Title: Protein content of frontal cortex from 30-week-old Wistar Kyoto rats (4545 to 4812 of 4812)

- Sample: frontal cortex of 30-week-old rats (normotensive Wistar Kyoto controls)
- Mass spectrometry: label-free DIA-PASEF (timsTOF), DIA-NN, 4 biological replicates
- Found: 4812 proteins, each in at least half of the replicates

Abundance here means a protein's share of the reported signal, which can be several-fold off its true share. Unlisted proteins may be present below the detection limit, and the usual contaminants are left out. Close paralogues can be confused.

Rank	Gene	Name	Share (ppm)	Found in
4545	Arhgap12	Isoform of D3ZDI5, Rho GTPase activating protein 12	11	4/4
4546	Selenot	Thioredoxin reductase-like selenoprotein T	11	4/4
4547	Emd	Emerin	11	4/4
4548	Mmrn2	Isoform of D4ABX6, Multimerin 2	11	3/4
4549	Ilvbl	2-hydroxyacyl-CoA lyase 2	10	4/4
4550	Rnf170	Isoform of A0A8I5ZKY1, E3 ubiquitin-protein ligase RNF170	10	3/4
4551	Rnf20	Isoform of D3ZYQ9, E3 ubiquitin protein ligase	10	3/4
4552	Hsd17b11	Estradiol 17-beta-dehydrogenase 11	10	3/4
4553	Naa80	N(alpha)-acetyltransferase 80, NatH catalytic subunit	10	4/4
4554	Gtf2b	Transcription initiation factor IIB	10	3/4
4555	Cnn2	Calponin	10	4/4
4556	Tmcc3	Isoform of D3ZLE2, Transmembrane and coiled-coil domain family 3	10	4/4
4557	Tex2	Testis expressed 2	10	4/4
4558	Zng1	Zinc-regulated GTPase metalloprotein activator 1	10	4/4
4559	Kndc1	Isoform of D4A8Q2, Kinase non-catalytic C-lobe domain containing 1	10	4/4
4560	Ccdc50	Coiled-coil domain-containing protein 50	10	4/4
4561	Cnot2	Isoform of A0A8I5Y9U2, CCR4-NOT transcription complex, subunit 2	10	4/4
4562	Clcn4	H(+)/Cl(-) exchange transporter 4	10	3/4
4563	Maged1	Melanoma-associated antigen D1	10	4/4
4564	Parvb	Parvin, beta	10	3/4
4565	Larp6	La ribonucleoprotein 6, translational regulator	10	4/4
4566	Noct	Nocturnin	10	4/4
4567	Ctsh	Pro-cathepsin H	10	4/4
4568	Vps26c	Isoform of E9PU42, VPS26 endosomal protein sorting factor C	10	4/4
4569	Nop16	Nucleolar protein 16	10	4/4
4570	Abhd1	Protein ABHD1	9.9	3/4
4571	S1pr5	Sphingosine 1-phosphate receptor 5	9.9	3/4
4572	Fbxl20	Isoform of Q9QZH7, F-box and leucine-rich repeat protein 20	9.8	4/4
4573	Slc16a7	Monocarboxylate transporter 2	9.8	4/4
4574	Fbxo21	F-box protein 21	9.7	4/4
4575	Cul9	Cullin 9	9.7	4/4
4576	Trmt1	tRNA (guanine(26)-N(2))-dimethyltransferase	9.7	4/4
4577	Pdxdc1	Isoform of A0A0G2K8S0, Pyridoxal-dependent decarboxylase domain containing 1	9.7	4/4
4578	Fgd1	FYVE, RhoGEF and PH domain containing 1	9.7	4/4
4579	Cpt1a	Carnitine O-palmitoyltransferase 1, liver isoform	9.7	4/4
4580	Osbpl11	Oxysterol-binding protein	9.7	3/4
4581	Usp39	Ubiquitin specific peptidase 39	9.7	4/4
4582	Grip2	Glutamate receptor-interacting protein 2	9.6	4/4
4583	Pomgnt2	Protein O-linked-mannose beta-1,4-N-acetylglucosaminyltransferase 2	9.6	4/4
4584	Msto1	Misato mitochondrial distribution and morphology regulator 1	9.6	4/4
4585	Cda	Cytidine deaminase	9.6	4/4
4586	Dcun1d3	DCN1-like protein 3	9.5	4/4
4587	Abl1	Tyrosine-protein kinase	9.5	3/4
4588	Atg4c	Isoform of A0A8I5ZXZ8, Cysteine protease	9.5	4/4
4589	Bud31	Protein BUD31 homolog	9.5	4/4
4590	Il27ra	Isoform of D4A1J3, Paralemmin 3	9.5	4/4
4591	Trappc5	Trafficking protein particle complex subunit 5	9.4	4/4
4592	Csrp2	Cysteine and glycine-rich protein 2	9.4	4/4
4593	Dnajc28	DnaJ heat shock protein family (Hsp40) member C28	9.3	3/4
4594	Enpp2	Autotaxin	9.3	4/4
4595	Nrbp2	Nuclear receptor binding protein 2	9.3	4/4
4596	Ncbp2	Nuclear cap-binding protein subunit 2	9.3	4/4
4597	Rlig1	Isoform of Q6AXM9, RNA ligase 1	9.3	4/4
4598	Odr4	Isoform of A0A8I6AVP7, Protein odr-4 homolog	9.2	4/4
4599	Ptpn6	Tyrosine-protein phosphatase non-receptor type 6	9.2	2/4
4600	Neurl4	Isoform of D4A198, Neuralized E3 ubiquitin protein ligase 4	9.2	3/4
4601	Phf6	PHD finger protein 6	9.1	2/4
4602	Lbh	Protein LBH	9.1	4/4
4603	Lgi4	Isoform of Q6P2A4, Leucine-rich repeat LGI family, member 4	9	4/4
4604	Oxa1l	Isoform of D3ZRH1, OXA1L, mitochondrial inner membrane protein	9	2/4
4605	Ankrd44	Ankyrin repeat domain 44	9	2/4
4606	Rbp4	Retinol-binding protein 4	9	4/4
4607	Nrp1	Neuropilin-1	9	4/4
4608	Cep192	Isoform of A0A8I6A567, Centrosomal protein 192	8.9	4/4
4609	Psmb8	Proteasome subunit beta type-8	8.9	3/4
4610	Myo1b	Unconventional myosin-Ib	8.9	4/4
4611	Egfr	Receptor protein-tyrosine kinase	8.9	4/4
4612	Ddrgk1	Isoform of D3ZAS9, DDRGK domain-containing protein 1	8.8	4/4
4613	Abcb10	Isoform of Q5FVL8, ATP binding cassette subfamily B member 10	8.8	4/4
4614	Fetub	Fetuin-B	8.8	4/4
4615	Mrpl55	Isoform of A0A8I5ZK26, Mitochondrial ribosomal protein L55	8.8	3/4
4616	Cnnm3	Isoform of D4ACK7, Metal transporter	8.8	4/4
4617	Arhgef28	Rho guanine nucleotide exchange factor 28	8.7	4/4
4618	Mest	Mesoderm-specific transcript homolog protein	8.7	4/4
4619	Clcn6	Chloride channel protein	8.7	3/4
4620	Ncbp1	Nuclear cap-binding protein subunit 1	8.7	4/4
4621	Shoc2	Leucine-rich repeat protein SHOC-2	8.7	4/4
4622	Bag2	BAG cochaperone 2	8.6	4/4
4623	Slc38a2	Sodium-coupled neutral amino acid symporter 2	8.6	4/4
4624	Washc3	Isoform of D3ZKX1, WASH complex subunit 3	8.6	4/4
4625	Abcd2	ATP-binding cassette sub-family D member 2	8.6	3/4
4626	Jup	Junction plakoglobin	8.6	4/4
4627	Ppp4c	Serine/threonine-protein phosphatase 4 catalytic subunit	8.6	4/4
4628	Plxnc1	Plexin C1	8.5	4/4
4629	Tab3	Isoform of F1M1D2, TGF-beta activated kinase 1/MAP3K7 binding protein 3	8.5	4/4
4630	Afap1	Actin filament-associated protein 1	8.5	4/4
4631	Fastkd2	FAST kinase domain-containing protein 2, mitochondrial	8.5	4/4
4632	Chga	Chromogranin-A	8.5	3/4
4633	Tmlhe	Trimethyllysine dioxygenase, mitochondrial	8.4	4/4
4634	Lgi2	Leucine-rich repeat LGI family, member 2	8.4	3/4
4635	Nfkb1	Nuclear factor NF-kappa-B p105 subunit	8.4	4/4
4636	Usp13	Ubiquitin carboxyl-terminal hydrolase	8.4	4/4
4637	Snap23	Synaptosomal-associated protein 23	8.4	4/4
4638	Grk3	G protein-coupled receptor kinase 3	8.4	4/4
4639	Vps37b	Isoform of A0A8I6ACY9, VPS37B subunit of ESCRT-I	8.3	3/4
4640	Icam2	Intercellular adhesion molecule 2	8.3	4/4
4641	Ngly1	Peptide-N(4)-(N-acetyl-beta-glucosaminyl)asparagine amidase	8.3	4/4
4642	Prkab1	5'-AMP-activated protein kinase subunit beta-1	8.2	3/4
4643	Inppl1	Phosphatidylinositol 3,4,5-trisphosphate 5-phosphatase 2	8.2	4/4
4644	Itfg2	Isoform of A0A8I6AHW3, Integrin alpha FG-GAP repeat containing 2	8.2	4/4
4645	Ssu72	RNA polymerase II subunit A C-terminal domain phosphatase SSU72	8.2	4/4
4646	Kcnj6	G protein-activated inward rectifier potassium channel 2	8.2	4/4
4647	Adgrb2	Isoform of D3ZN99, Adhesion G protein-coupled receptor B2	8.1	4/4
4648	Vps35l	VPS35 endosomal protein-sorting factor-like	8.1	4/4
4649	Cog5	Conserved oligomeric Golgi complex subunit 5	8.1	3/4
4650	Sdf2l1	Stromal cell-derived factor 2-like 1	8.1	4/4
4651	Asic2	Acid-sensing ion channel 2	8	3/4
4652	Tmem151a	Transmembrane protein 151A	8	4/4
4653	Man2c1	Alpha-mannosidase 2C1	8	3/4
4654	Ptgs2	Prostaglandin G/H synthase 2	8	3/4
4655	Fer	Tyrosine-protein kinase Fer	8	4/4
4656	Rgs20	Isoform of G3V716, Regulator of G-protein signaling 20	7.9	4/4
4657	Ttc39c	Tetratricopeptide repeat protein 39C	7.9	4/4
4658	Lyz1	Lysozyme C-1	7.9	4/4
4659	Hba-a1	Isoform of P01946, Hemoglobin alpha, adult chain 1	7.8	3/4
4660	Galc	Galactocerebrosidase	7.8	4/4
4661	Atf2	Cyclic AMP-dependent transcription factor ATF-2	7.8	4/4
4662	Mrpl30	Large ribosomal subunit protein uL30m	7.8	4/4
4663	Psmd10	26S proteasome non-ATPase regulatory subunit 10	7.8	4/4
4664	Scn8a	Sodium channel protein type 8 subunit alpha	7.8	2/4
4665	Sptlc1	Serine palmitoyltransferase 1	7.8	4/4
4666	Lrrfip1	Isoform of Q66HF9, LRR binding FLII interacting protein 1	7.8	4/4
4667	Cobll1	Isoform of F1M124, Cordon-bleu WH2 repeat protein-like 1	7.7	4/4
4668	Yy2	Transcription factor YY2	7.7	4/4
4669	Tbr1	T-box brain transcription factor 1	7.7	4/4
4670	Nt5dc2	5'-nucleotidase domain-containing protein 2	7.7	4/4
4671	Numa1	Isoform of F1LW91, Nuclear mitotic apparatus protein 1	7.6	4/4
4672	Glmn	Isoform of D3ZKQ3, Glomulin, FKBP associated protein	7.6	3/4
4673	Map3k12	Mitogen-activated protein kinase kinase kinase 12	7.6	3/4
4674	Slc4a1ap	Solute carrier family 4 member 1 adaptor protein	7.6	3/4
4675	Cobl	Protein cordon-bleu	7.6	4/4
4676	Msh6	DNA mismatch repair protein	7.6	4/4
4677	Bag4	BAG cochaperone 4	7.5	4/4
4678	Fggy	Isoform of F1LSP9, FGGY carbohydrate kinase domain containing	7.5	3/4
4679	Igdcc4	Immunoglobulin superfamily, DCC subclass, member 4	7.4	4/4
4680	LOC100362216	RIKEN cDNA 2810459M11 gene	7.4	4/4
4681	Ntng2	Netrin G2	7.4	4/4
4682	Srp14	Signal recognition particle 14 kDa protein	7.3	4/4
4683	Sec24a	Isoform of D3ZZA8, SEC24 homolog A, COPII coat complex component	7.2	4/4
4684	Afm	Afamin	7.2	3/4
4685	Mtr	Methionine synthase	7.2	4/4
4686	Prmt9	Isoform of D3ZDR5, Protein arginine methyltransferase 9	7.2	4/4
4687	Pid1	Isoform of A0A8I6A692, Phosphotyrosine interaction domain containing 1	7.2	4/4
4688	Ufsp2	Ufm1-specific protease 2	7.1	4/4
4689	Jakmip1	Janus kinase and microtubule-interacting protein 1	7.1	4/4
4690	Lmtk2	Isoform of D3ZBH5, Lemur tyrosine kinase 2	7.1	4/4
4691	Scrib	Isoform of D3ZWS0, Scribble planar cell polarity protein	7	4/4
4692	Cep104	Centrosomal protein of 104 kDa	7	4/4
4693	Notch1	Neurogenic locus notch homolog protein 1	6.9	4/4
4694	Tubgcp4	Gamma-tubulin complex component	6.9	4/4
4695	Serpine2	Glia-derived nexin	6.9	4/4
4696	Cd2bp2	Cd2 (cytoplasmic tail) binding protein 2	6.9	4/4
4697	LOC498555	Large ribosomal subunit protein P2	6.8	3/4
4698	Rock1	Rho-associated protein kinase 1	6.8	4/4
4699	Rmdn1	Regulator of microtubule dynamics protein 1	6.8	4/4
4700	Erap1	Endoplasmic reticulum aminopeptidase 1	6.7	3/4
4701	Tnpo1	Isoform of F1LQP9, Transportin 1	6.7	2/4
4702	Gprin3	Isoform of D3ZF21, GPRIN family member 3	6.7	4/4
4703	Hlcs	Holocarboxylase synthetase	6.7	3/4
4704	Sgsm2	Isoform of A0A0U1RS33, Small G protein signaling modulator 2	6.7	4/4
4705	Chd3	Isoform of A0A8I6GIY0, DNA helicase	6.7	3/4
4706	Parva	Alpha-parvin	6.7	3/4
4707	Ankrd17	Isoform of A0A8I6AAR9, Ankyrin repeat domain 17	6.6	4/4
4708	Cyth1	Cytohesin-1	6.5	4/4
4709	Rbm3	RNA-binding protein 3	6.5	4/4
4710	Ascc3	Activating signal cointegrator 1 complex subunit 3	6.4	4/4
4711	Slc12a9	Solute carrier family 12 member 9	6.4	4/4
4712	Smyd2	N-lysine methyltransferase SMYD2	6.4	4/4
4713	Rasgrp2	RAS guanyl-releasing protein 2	6.3	4/4
4714	Tenm3	Teneurin transmembrane protein 3	6.3	4/4
4715	Gorasp1	Golgi reassembly-stacking protein 1	6.2	4/4
4716	Lrrc58	Leucine rich repeat containing 58	6.2	4/4
4717	Atg13	Isoform of D3ZA45, Autophagy related 13	6.1	4/4
4718	Zfand1	Zinc finger AN1-type containing 1	6.1	4/4
4719	Cep41	Centrosomal protein of 41 kDa	6	4/4
4720	Tcof1	Isoform of D4A206, Treacle ribosome biogenesis factor 1	6	4/4
4721	Chrm1	Muscarinic acetylcholine receptor M1	6	4/4
4722	Myo9b	Unconventional myosin-IXb	5.9	3/4
4723	Fam81a	Protein FAM81A	5.9	3/4
4724	LOC679383	O-phosphoseryl-tRNA(Sec) selenium transferase	5.9	4/4
4725	Sec14l1	SEC14-like lipid binding 1	5.9	4/4
4726	Ulk1	Isoform of D3ZMG0, non-specific serine/threonine protein kinase	5.8	2/4
4727	Sap18	Histone deacetylase complex subunit SAP18	5.8	3/4
4728	Tafa2	TAFA chemokine like family member 2	5.7	2/4
4729	Sfr1	Swi5-dependent recombination DNA repair protein 1 homolog	5.7	3/4
4730	Pxn	Paxillin	5.7	3/4
4731	Notch2	Neurogenic locus notch homolog protein 2	5.6	4/4
4732	Zswim8	Isoform of A0A8I6B124, Zinc finger, SWIM-type containing 8	5.6	4/4
4733	Adam9	ADAM metallopeptidase domain 9	5.6	2/4
4734	Serac1	Isoform of A0A8I6B543, Serine active site containing 1	5.5	2/4
4735	Orm1	Alpha-1-acid glycoprotein	5.5	4/4
4736	Atrnl1	Attractin like 1	5.5	4/4
4737	Npy1r	Neuropeptide Y receptor type 1	5.5	4/4
4738	Adarb1	Double-stranded RNA-specific editase 1	5.4	3/4
4739	S100a9	Protein S100-A9	5.4	2/4
4740	Samd9l1	Sterile alpha motif domain-containing protein 9-like	5.4	4/4
4741	Pnpla6	Isoform of M0R715, Patatin-like phospholipase domain containing 6	5.4	4/4
4742	F12	Coagulation factor XII	5.4	3/4
4743	C4	Complement C4	5.4	4/4
4744	Fez1	Fasciculation and elongation protein zeta-1	5.3	4/4
4745	Flnc	Filamin-C	5.2	2/4
4746	Ccn3	CCN family member 3	5.2	3/4
4747	Ptma	Prothymosin alpha	5.1	4/4
4748	Aars2	Alanine--tRNA ligase, mitochondrial	5.1	4/4
4749	S100a1	Protein S100-A1	5.1	3/4
4750	Dcx	Neuronal migration protein doublecortin	5	4/4
4751	Reln	Reelin	5	4/4
4752	Sat2	Spermidine/spermine N1-acetyltransferase family member 2	4.9	4/4
4753	Ambp	Protein AMBP	4.9	3/4
4754	Fryl	FRY like transcription coactivator	4.8	3/4
4755	Ccz1	CCZ1 homolog B, vacuolar protein trafficking and biogenesis associated	4.8	4/4
4756	Tbc1d5	TBC1 domain family, member 5	4.8	4/4
4757	Epha7	Ephrin type-A receptor 7	4.8	2/4
4758	H3-3b	Histone H3.3	4.7	4/4
4759	Otud4	ubiquitinyl hydrolase 1	4.7	2/4
4760	Hdgfl2	Hepatoma-derived growth factor-related protein 2	4.7	4/4
4761	Dync2h1	Cytoplasmic dynein 2 heavy chain 1	4.7	3/4
4762	Inpp5d	Phosphatidylinositol 3,4,5-trisphosphate 5-phosphatase 1	4.6	2/4
4763	Cndp1	Beta-Ala-His dipeptidase	4.6	3/4
4764	Nup35	Nucleoporin NUP35	4.6	2/4
4765	Gtpbp6	GTP binding protein 6 (putative)	4.5	4/4
4766	Gmppa	Mannose-1-phosphate guanylyltransferase regulatory subunit alpha	4.5	3/4
4767	Wrnip1	ATPase WRNIP1	4.3	3/4
4768	Ttyh2	Protein tweety homolog	4.3	2/4
4769	Yme1l1	ATP-dependent zinc metalloprotease YME1L1	4.2	3/4
4770	Herc2	HECT-type E3 ubiquitin transferase	4.2	3/4
4771	Ulk3	Serine/threonine-protein kinase ULK3	4.2	3/4
4772	Inhca	Isoform of A0A8I6AEF9, Similar to RIKEN cDNA 1300017J02	3.9	2/4
4773	Mrpl44	Large ribosomal subunit protein mL44	3.9	4/4
4774	Mrps9	Mitochondrial ribosomal protein S9	3.8	3/4
4775	Gc	Vitamin D-binding protein	3.8	2/4
4776	Ptpn3	Isoform of F1LQQ5, Tyrosine-protein phosphatase non-receptor type	3.8	2/4
4777	Cpsf2	Isoform of D3Z9E6, Cleavage and polyadenylation specificity factor subunit 2	3.7	4/4
4778	Fgd2	FYVE, RhoGEF and PH domain containing 2	3.7	2/4
4779	Xrcc5	X-ray repair cross-complementing protein 5	3.7	3/4
4780	Zfand2b	AN1-type zinc finger protein 2B	3.6	2/4
4781	Dhps	Deoxyhypusine synthase	3.6	3/4
4782	Golt1b	Golgi transport 1B	3.5	3/4
4783	Itih2	Inter-alpha-trypsin inhibitor heavy chain 2	3.5	2/4
4784	Arhgdib	Rho GDP dissociation inhibitor beta	3.2	2/4
4785	Upp1	Uridine phosphorylase	3.2	2/4
4786	Map1	T-kininogen 1	3.1	2/4
4787	Dusp12	Dual specificity protein phosphatase 12	3.1	3/4
4788	Iws1	Protein IWS1 homolog	3.1	4/4
4789	Tlk1	Isoform of A0A0G2K920, Serine/threonine-protein kinase tousled-like 1	2.9	4/4
4790	Nucks1	Nuclear ubiquitous casein and cyclin-dependent kinase substrate 1	2.8	3/4
4791	Rcn3	Reticulocalbin-3	2.7	2/4
4792	Mrps6	Small ribosomal subunit protein bS6m	2.5	3/4
4793	Afmid	Isoform of M0RC77, Kynurenine formamidase	2.5	2/4
4794	Nubp1	Cytosolic Fe-S cluster assembly factor NUBP1	2.4	2/4
4795	Sowahb	Sosondowah ankyrin repeat domain family member B	2.3	2/4
4796	Eif2b4	Translation initiation factor eIF2B subunit delta	2.3	2/4
4797	Kcna1	Potassium voltage-gated channel subfamily A member 1	2.3	3/4
4798	Ss18l1	Calcium-responsive transcription coactivator	2.3	4/4
4799	Itgb5	Isoform of A0A8I6AQL1, Integrin beta	2.3	4/4
4800	Zc3hc1	Zc3hc1 protein	2.3	4/4
4801	Ada	Adenosine deaminase	2.2	2/4
4802	Abcg3l2	ATP-binding cassette, subfamily G (WHITE), member 3-like 2	2.1	3/4
4803	Cog7	Conserved oligomeric Golgi complex subunit 7	2	3/4
4804	Cfb	Isoform of A0A8J8YKQ8, C3/C5 convertase	1.9	2/4
4805	C9	Complement component C9	1.8	2/4
4806	Traf3	TNF receptor-associated factor	1.7	2/4
4807	Ttc33	Isoform of A0A8I6ANT7, Tetratricopeptide repeat domain 33	1.6	3/4
4808	Larp4	La ribonucleoprotein 4	1.4	2/4
4809	Acsm5	Acyl-coenzyme A synthetase ACSM5, mitochondrial	1.3	2/4
4810	Ptms	Parathymosin	1.3	2/4
4811	Elapor1	Endosome-lysosome associated apoptosis and autophagy regulator 1	1.2	2/4
4812	Dstyk	Dual serine/threonine and tyrosine protein kinase	1.1	2/4